# Proteome of the right brain hemisphere in sham-operated neonatal Wistar rats (1 to 295 of 3252)

Neonatal Wistar rats of both sexes had sham surgery on postnatal day 7: the right common carotid artery was exposed without ligation, followed by room air instead of hypoxia and vehicle injections. About three days later the brains were perfused and fixed, and proteins were extracted from residual fixed sections. In animals given the full model, this right hemisphere is the side that loses its carotid supply.

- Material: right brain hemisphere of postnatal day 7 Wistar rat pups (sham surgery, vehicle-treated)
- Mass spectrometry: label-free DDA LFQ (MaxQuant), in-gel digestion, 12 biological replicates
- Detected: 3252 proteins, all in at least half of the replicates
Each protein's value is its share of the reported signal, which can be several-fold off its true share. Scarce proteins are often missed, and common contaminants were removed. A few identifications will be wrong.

Tubb2b (Tubulin beta-2B chain): 4.4%; Tuba1a (Tubulin alpha-1A chain): 3.5%; Actb (Actin, cytoplasmic 1): 1.9%; XP_006252159.1 (dihydropyrimidinase-related protein 2 isoform X1): 1.6%; Hsp90ab1 (Heat shock protein HSP 90-beta): 1.2%; XP_038961712.1 (spectrin alpha chain, non-erythrocytic 1 isoform X4): 1.1%; Dync1h1 (Cytoplasmic dynein 1 heavy chain 1): 1%; Cltc (Clathrin heavy chain 1): 1%; Dpysl3 (Dihydropyrimidinase-related protein 3): 1%; Atp1a3 (Sodium/potassium-transporting ATPase subunit alpha-3): 0.89%; Hspa8 (Heat shock cognate 71 kDa protein): 0.88%; Tubb3 (Tubulin beta-3 chain): 0.83%; Ywhag (14-3-3 protein gamma): 0.8%; Tubb4b (Tubulin beta-4B chain): 0.78%; Ywhaz (14-3-3 protein zeta/delta): 0.77%; Eno1 (Alpha-enolase): 0.76%; NP_001352080.1 (dihydropyrimidinase-related protein 1 isoform 1): 0.74%; Eef1a1 (Elongation factor 1-alpha 1): 0.74%; Eef2 (Elongation factor 2): 0.71%; NP_001013148.1 (spectrin beta chain, non-erythrocytic 1): 0.7%.
Dpysl5 (Dihydropyrimidinase-related protein 5): 0.69%; XP_017450949.1 (neural cell adhesion molecule 1 isoform X7): 0.68%; Atp5f1b (ATP synthase F(1) complex catalytic subunit beta, mitochondrial): 0.65%; Hsp90aa1 (Heat shock protein HSP 90-alpha): 0.63%; Map1b (Microtubule-associated protein 1B): 0.62%; Vcp (Transitional endoplasmic reticulum ATPase): 0.61%; Atp5f1a (ATP synthase F(1) complex subunit alpha, mitochondrial): 0.59%; XP_017451786.1 (microtubule-associated protein 2 isoform X7): 0.57%; Stxbp1 (Syntaxin-binding protein 1): 0.55%; Ywhae (14-3-3 protein epsilon): 0.54%; Aldoa (Fructose-bisphosphate aldolase A): 0.51%; Uba1 (Ubiquitin-like modifier-activating enzyme 1): 0.49%; Fasn (Fatty acid synthase): 0.48%; Ckb (Creatine kinase B-type): 0.48%; Pkm (Pyruvate kinase PKM): 0.47%; Aco2 (Aconitate hydratase, mitochondrial): 0.47%; Gdi1 (Rab GDP dissociation inhibitor alpha): 0.44%; Uchl1 (Ubiquitin carboxyl-terminal hydrolase isozyme L1): 0.42%; Hspd1 (60 kDa heat shock protein, mitochondrial): 0.41%; Gnao1 (Guanine nucleotide-binding protein G(o) subunit alpha): 0.4%.
Gapdh (Glyceraldehyde-3-phosphate dehydrogenase): 0.38%; NP_001020846.1 (tubulin beta-6 chain): 0.38%; NP_476481.1 (serine/threonine-protein phosphatase 2A 65 kDa regulatory subunit A alpha isoform): 0.36%; Ldha (L-lactate dehydrogenase A chain): 0.36%; Camk2b (Calcium/calmodulin-dependent protein kinase type II subunit beta): 0.32%; XP_038954363.1 (hexokinase-1 isoform X2): 0.32%; Mdh2 (Malate dehydrogenase, mitochondrial): 0.32%; XP_006248411.1 (V-type proton ATPase catalytic subunit A isoform X1): 0.31%; Hsp90b1 (Endoplasmin): 0.31%; Hbb (Hemoglobin subunit beta-1): 0.31%; Tubb5 (Tubulin beta-5 chain): 0.3%; Tf (Serotransferrin): 0.29%; Hspa5 (Endoplasmic reticulum chaperone BiP): 0.29%; NP_001028856.1 (T-complex protein 1 subunit zeta): 0.29%; Glud1 (Glutamate dehydrogenase 1, mitochondrial): 0.29%; Fscn1 (Fascin): 0.28%; Slc25a4 (ADP/ATP translocase 1): 0.27%; Calr (Calreticulin): 0.27%; Ap2b1 (AP-2 complex subunit beta): 0.27%; Pgk1 (Phosphoglycerate kinase 1): 0.27%.
Dnm1 (Dynamin-1): 0.26%; Ppia (Peptidyl-prolyl cis-trans isomerase A): 0.26%; Cfl1 (Cofilin-1): 0.25%; Tkt (Transketolase): 0.25%; Ywhab (14-3-3 protein beta/alpha): 0.25%; Nsf (Vesicle-fusing ATPase): 0.25%; XP_038959175.1 (serine/threonine-protein kinase DCLK1 isoform X1): 0.24%; Cct2 (T-complex protein 1 subunit beta): 0.24%; Eno2 (Gamma-enolase): 0.24%; Ldhb (L-lactate dehydrogenase B chain): 0.23%; Hspa4 (Heat shock 70 kDa protein 4): 0.23%; NP_058908.2 (microtubule-associated protein tau): 0.23%; Pdia3 (Protein disulfide-isomerase A3): 0.23%; XP_038959950.1 (ankyrin-2 isoform X28): 0.22%; Ywhaq (14-3-3 protein theta): 0.22%; Gpi (Glucose-6-phosphate isomerase): 0.21%; Tcp1 (T-complex protein 1 subunit alpha): 0.21%; Cand1 (Cullin-associated NEDD8-dissociated protein 1): 0.21%; NP_001100073.1 (T-complex protein 1 subunit eta): 0.2%; Atp1b1 (Sodium/potassium-transporting ATPase subunit beta-1): 0.2%.
Cct4 (T-complex protein 1 subunit delta): 0.2%; Pygb (Glycogen phosphorylase, brain form): 0.2%; Glul (Glutamine synthetase): 0.19%; Got2 (Aspartate aminotransferase, mitochondrial): 0.19%; XP_008758232.1 (AP-2 complex subunit alpha-2 isoform X1): 0.19%; XP_006241356.1 (plasma membrane calcium-transporting ATPase 1 isoform X2): 0.19%; Oxct1 (Succinyl-CoA:3-ketoacid coenzyme A transferase 1, mitochondrial): 0.19%; Atp1a1 (Sodium/potassium-transporting ATPase subunit alpha-1): 0.19%; Ywhah (14-3-3 protein eta): 0.18%; Gap43 (Neuromodulin): 0.18%; Mdh1 (Malate dehydrogenase, cytoplasmic): 0.18%; Camk2a (Calcium/calmodulin-dependent protein kinase type II subunit alpha): 0.18%; Cct3 (T-complex protein 1 subunit gamma): 0.18%; Gdi2 (Rab GDP dissociation inhibitor beta): 0.18%; XP_006229127.1 (AP-2 complex subunit alpha-1 isoform X2): 0.18%; Tpi1 (Triosephosphate isomerase): 0.18%; Dnm1l (Dynamin-1-like protein): 0.18%; Kif5c (Kinesin heavy chain isoform 5C): 0.17%; Aldoc (Fructose-bisphosphate aldolase C): 0.17%; Atp6v1b2 (V-type proton ATPase subunit B, brain isoform): 0.17%.
NP_536320.1 (puromycin-sensitive aminopeptidase precursor): 0.17%; Map1a (Microtubule-associated protein 1A): 0.17%; Atp1a2 (Sodium/potassium-transporting ATPase subunit alpha-2): 0.17%; NP_113964.2 (guanine deaminase): 0.17%; Rtn4 (Reticulon-4): 0.16%; XP_006237400.1 (ubiquitin carboxyl-terminal hydrolase 5 isoform X1): 0.16%; Syn1 (Synapsin-1): 0.16%; Ncdn (Neurochondrin): 0.16%; Wdr1 (WD repeat-containing protein 1): 0.15%; NP_955404.1 (eukaryotic initiation factor 4A-I): 0.15%; XP_038938040.1 (clathrin coat assembly protein AP180 isoform X10): 0.15%; Cs (Citrate synthase, mitochondrial): 0.15%; Acly (ATP-citrate synthase): 0.15%; Lrp1 (Prolow-density lipoprotein receptor-related protein 1): 0.15%; Hnrnpk (Heterogeneous nuclear ribonucleoprotein K): 0.15%; Cap1 (Adenylyl cyclase-associated protein 1): 0.15%; Atp2a2 (Sarcoplasmic/endoplasmic reticulum calcium ATPase 2): 0.15%; Hsph1 (Heat shock protein 105 kDa): 0.15%; Dpysl4 (Dihydropyrimidinase-related protein 4): 0.14%; Pgam1 (Phosphoglycerate mutase 1): 0.14%.
Got1 (Aspartate aminotransferase, cytoplasmic): 0.14%; Eef1g (Elongation factor 1-gamma): 0.14%; NP_001099367.2 (T-complex protein 1 subunit theta): 0.14%; NP_036625.2 (alpha-fetoprotein precursor): 0.14%; Acat1 (Acetyl-CoA acetyltransferase, mitochondrial): 0.14%; Idh1 (Isocitrate dehydrogenase [NADP] cytoplasmic): 0.14%; Cct5 (T-complex protein 1 subunit epsilon): 0.14%; Cntn1 (Contactin-1): 0.14%; Prkar2b (cAMP-dependent protein kinase type II-beta regulatory subunit): 0.14%; Gnb2 (Guanine nucleotide-binding protein G(I)/G(S)/G(T) subunit beta-2): 0.13%; XP_038966268.1 (microtubule-actin cross-linking factor 1 isoform X33): 0.13%; Kpnb1 (Importin subunit beta-1): 0.13%; Actr3 (Actin-related protein 3): 0.13%; L1cam (Neural cell adhesion molecule L1): 0.13%; XP_006251223.1 (alpha-adducin isoform X4): 0.13%; NP_113841.2 (neurocan core protein precursor): 0.13%; Aars1 (Alanine--tRNA ligase, cytoplasmic): 0.12%; Hspa9 (Stress-70 protein, mitochondrial): 0.12%; Pfkm (ATP-dependent 6-phosphofructokinase, muscle type): 0.12%; Fabp7 (Fatty acid-binding protein, brain): 0.12%.
Septin7 (Septin-7): 0.12%; Stmn1 (Stathmin): 0.12%; Eef1a2 (Elongation factor 1-alpha 2): 0.12%; XP_017448035.1 (catenin alpha-2 isoform X3): 0.12%; Myh10 (Myosin-10): 0.11%; Crym (Ketimine reductase mu-crystallin): 0.11%; Hnrnpu (Heterogeneous nuclear ribonucleoprotein U): 0.11%; Arf3 (ADP-ribosylation factor 3): 0.11%; Canx (Calnexin): 0.11%; Ppp3ca (Protein phosphatase 3 catalytic subunit alpha): 0.11%; Sdha (Succinate dehydrogenase [ubiquinone] flavoprotein subunit, mitochondrial): 0.11%; Prdx2 (Peroxiredoxin-2): 0.11%; XP_038958397.1 (rap1 GTPase-GDP dissociation stimulator 1 isoform X1): 0.11%; Ap2m1 (AP-2 complex subunit mu): 0.11%; NP_036881.2 (nucleolin): 0.11%; NP_001020442.1 (splicing factor, proline- and glutamine-rich): 0.11%; Psmd2 (26S proteasome non-ATPase regulatory subunit 2): 0.1%; Basp1 (Brain acid soluble protein 1): 0.1%; Tpp2 (Tripeptidyl-peptidase 2): 0.1%; Tpm3 (Tropomyosin alpha-3 chain): 0.1%.
Gls (Glutaminase kidney isoform, mitochondrial): 0.1%; Acot7 (Cytosolic acyl coenzyme A thioester hydrolase): 0.1%; Actc1/Acta1 (Actin, alpha cardiac muscle 1): 0.1%; Nme2 (Nucleoside diphosphate kinase B): 0.1%; Arhgdia (Rho GDP-dissociation inhibitor 1): 0.099%; NP_067713.2 (band 4.1-like protein 1 isoform L): 0.098%; Sars1 (Serine--tRNA ligase, cytoplasmic): 0.098%; Cxadr (Coxsackievirus and adenovirus receptor homolog): 0.097%; Gnb1 (Guanine nucleotide-binding protein G(I)/G(S)/G(T) subunit beta-1): 0.095%; Snd1 (Staphylococcal nuclease domain-containing protein 1): 0.095%; Ogdh (2-oxoglutarate dehydrogenase complex component E1): 0.095%; NP_543158.1 (tubulin beta-4A chain): 0.093%; Dctn1 (Dynactin subunit 1): 0.093%; Pabpc1 (Polyadenylate-binding protein 1): 0.092%; NP_001100915.1 (heat shock 70 kDa protein 12A): 0.091%; NP_001099188.2 (vacuolar protein sorting-associated protein 35): 0.09%; Pfkp (ATP-dependent 6-phosphofructokinase, platelet type): 0.09%; Pdia6 (Protein disulfide-isomerase A6): 0.089%; Uqcrc1 (Cytochrome b-c1 complex subunit 1, mitochondrial): 0.089%; XP_038962296.1 (calcium-binding mitochondrial carrier protein Aralar1 isoform X1): 0.089%.
Park7 (Parkinson disease protein 7 homolog): 0.088%; Hnrnpa2b1 (Heterogeneous nuclear ribonucleoproteins A2/B1): 0.087%; Matr3 (Matrin-3): 0.087%; XP_006250488.1 (bifunctional glutamate/proline--tRNA ligase isoform X2): 0.086%; XP_008758316.1 (spectrin beta chain, non-erythrocytic 2 isoform X2): 0.085%; Cnp (2',3'-cyclic-nucleotide 3'-phosphodiesterase): 0.085%; XP_006231038.1 (neutral alpha-glucosidase AB isoform X1): 0.084%; XP_008761978.1 (tenascin isoform X3): 0.084%; Actr1a (Alpha-centractin): 0.083%; Taldo1 (Transaldolase): 0.083%; Acat2 (Acetyl-CoA acetyltransferase, cytosolic): 0.083%; Hnrnpa1 (Heterogeneous nuclear ribonucleoprotein A1): 0.082%; Lrpprc (Leucine-rich PPR motif-containing protein, mitochondrial): 0.082%; Fabp5 (Fatty acid-binding protein 5): 0.082%; Stip1 (Stress-induced-phosphoprotein 1): 0.082%; Vdac1 (Non-selective voltage-gated ion channel VDAC1): 0.081%; Syt1 (Synaptotagmin-1): 0.081%; Atic (Bifunctional purine biosynthesis protein ATIC): 0.081%; NP_062001.2 (alpha-internexin): 0.081%; Atp2b2 (Plasma membrane calcium-transporting ATPase 2): 0.079%.
Hadha (Trifunctional enzyme subunit alpha, mitochondrial): 0.079%; Pebp1 (Phosphatidylethanolamine-binding protein 1): 0.079%; XP_006234892.1 (creatine kinase U-type, mitochondrial isoform X1): 0.079%; NP_058729.2 (phosphoglucomutase-1): 0.079%; Mapre1 (Microtubule-associated protein RP/EB family member 1): 0.078%; Ctnnb1 (Catenin beta-1): 0.078%; Rack1 (Small ribosomal subunit protein RACK1): 0.078%; P4hb (Protein disulfide-isomerase): 0.078%; Nono (Non-POU domain-containing octamer-binding protein): 0.077%; Plcb1 (1-phosphatidylinositol 4,5-bisphosphate phosphodiesterase beta-1): 0.077%; Syn2 (Synapsin-2): 0.077%; Uqcrc2 (Cytochrome b-c1 complex subunit 2, mitochondrial): 0.076%; Abat (4-aminobutyrate aminotransferase, mitochondrial): 0.076%; XP_017451284.1 (microtubule-associated protein 4 isoform X5): 0.076%; Gnaq (Guanine nucleotide-binding protein G(q) subunit alpha): 0.076%; Rpsa (Small ribosomal subunit protein uS2): 0.076%; Nckap1 (Nck-associated protein 1): 0.075%; XP_017445330.1 (band 4.1-like protein 2 isoform X1): 0.075%; Dbn1 (Drebrin): 0.074%; Vim (Vimentin): 0.074%.
Slc3a2 (Amino acid transporter heavy chain SLC3A2): 0.073%; Aco1 (Cytoplasmic aconitate hydratase): 0.073%; Rufy3 (Protein RUFY3): 0.073%; XP_038964704.1 (neural cell adhesion molecule L1-like protein isoform X2): 0.073%; Hmgcs1 (Hydroxymethylglutaryl-CoA synthase, cytoplasmic): 0.072%; Atp6v1e1 (V-type proton ATPase subunit E 1): 0.072%; Opa1 (Dynamin-like GTPase OPA1, mitochondrial): 0.072%; Slc1a3 (Excitatory amino acid transporter 1): 0.072%; XP_038968743.1 (neurexin-1 isoform X1): 0.071%; Dld (Dihydrolipoyl dehydrogenase, mitochondrial): 0.071%; Synj1 (Synaptojanin-1): 0.071%; Ddx39b (Spliceosome RNA helicase Ddx39b): 0.071%; XP_006256715.1 (ATP-dependent RNA helicase DDX3X isoform X2): 0.07%; Camkv (CaM kinase-like vesicle-associated protein): 0.07%; Rpl4 (Large ribosomal subunit protein uL4): 0.07%; XP_006235710.1 (exportin-2 isoform X1): 0.069%; NP_001094392.1 (cAMP-dependent protein kinase catalytic subunit alpha): 0.069%; Alcam (CD166 antigen): 0.069%; NP_001102797.1 (coronin-1C): 0.068%; Ppp2ca (Serine/threonine-protein phosphatase 2A catalytic subunit alpha isoform): 0.068%.
Ran/Rasl2-9 (GTP-binding nuclear protein Ran): 0.068%; XP_038955792.1 (probable ubiquitin carboxyl-terminal hydrolase FAF-X isoform X3): 0.068%; Clasp2 (CLIP-associating protein 2): 0.068%; Rps25 (Small ribosomal subunit protein eS25): 0.068%; Psmd1 (26S proteasome non-ATPase regulatory subunit 1): 0.067%; Amph (Amphiphysin): 0.067%; Psmc4 (26S proteasome regulatory subunit 6B): 0.067%; Hyou1 (Hypoxia up-regulated protein 1): 0.067%; NP_001162135.1 (eIF-2-alpha kinase activator GCN1): 0.067%; Nefm (Neurofilament medium polypeptide): 0.066%; Rps3a (Small ribosomal subunit protein eS1): 0.066%; XP_038959910.1 (neurobeachin isoform X9): 0.066%; Vat1 (Synaptic vesicle membrane protein VAT-1 homolog): 0.066%; Idh3a (Isocitrate dehydrogenase [NAD] subunit alpha, mitochondrial): 0.065%; XP_006246402.2 (annexin A6 isoform X1): 0.065%; Apoe (Apolipoprotein E): 0.065%; Prdx1 (Peroxiredoxin-1): 0.065%; Map6 (Microtubule-associated protein 6): 0.065%; Ndrg2 (Protein NDRG2): 0.065%; Rps27a/Ubb/Ubc (Ubiquitin-ribosomal protein eS31 fusion protein): 0.064%.
Ptprz1 (Receptor-type tyrosine-protein phosphatase zeta): 0.064%; Rps3 (Small ribosomal subunit protein uS3): 0.064%; Ola1 (Obg-like ATPase 1): 0.064%; Ubr4 (E3 ubiquitin-protein ligase UBR4): 0.064%; NP_001004072.2 (pyruvate dehydrogenase E1 component subunit alpha, somatic form, mitochondrial precursor): 0.063%; XP_008764626.1 (talin-2 isoform X2): 0.063%; Akr1a1 (Aldo-keto reductase family 1 member A1): 0.063%; NP_001178895.1 (beta-soluble NSF attachment protein): 0.063%; Rac1 (Ras-related C3 botulinum toxin substrate 1): 0.063%; Slc1a2 (Excitatory amino acid transporter 2): 0.063%; Prps1 (Ribose-phosphate pyrophosphokinase 1): 0.062%; Mapre2 (Microtubule-associated protein RP/EB family member 2): 0.062%; Rtn1 (Reticulon-1): 0.061%; Ehd1 (EH domain-containing protein 1): 0.061%; NP_446383.4 (septin-5): 0.061%; Prep (Prolyl endopeptidase): 0.06%; Gnai2 (Guanine nucleotide-binding protein G(i) subunit alpha-2): 0.06%; Gpm6a (Neuronal membrane glycoprotein M6-a): 0.06%; Ndufs1 (NADH-ubiquinone oxidoreductase 75 kDa subunit, mitochondrial): 0.06%; Stx1b (Syntaxin-1B): 0.059%.
Scrn1 (Secernin-1): 0.059%; Hnrnpd (Heterogeneous nuclear ribonucleoprotein D0): 0.059%; Septin11 (Septin-11): 0.059%; Coro1a (Coronin-1A): 0.059%; XP_038941559.1 (probable ATP-dependent RNA helicase DDX5 isoform X1): 0.058%; XP_038948986.1 (calcium-dependent secretion activator 1 isoform X17): 0.058%; Tuba1b (Tubulin alpha-1B chain): 0.058%; XP_038947725.1 (AP-1 complex subunit beta-1 isoform X3): 0.058%; Calb2 (Calretinin): 0.058%; Vars1 (Valine--tRNA ligase): 0.058%; Stx1a (Syntaxin-1A): 0.058%; Bin1 (Myc box-dependent-interacting protein 1): 0.057%; Hnrnph1 (Heterogeneous nuclear ribonucleoprotein H): 0.057%; Capzb (F-actin-capping protein subunit beta): 0.057%; P11517 (Hemoglobin subunit beta-2): 0.057%.

Tubulins, actin, the CRMP/Dpysl proteins, spectrins and microtubule-associated proteins lead the list. Together with neuronal Tubb3, NCAM1 and Stxbp1, this marks a young brain still building neurites and synapses. Glycolytic enzymes, creatine kinase B and the neuronal sodium pump subunit Atp1a3 are also prominent.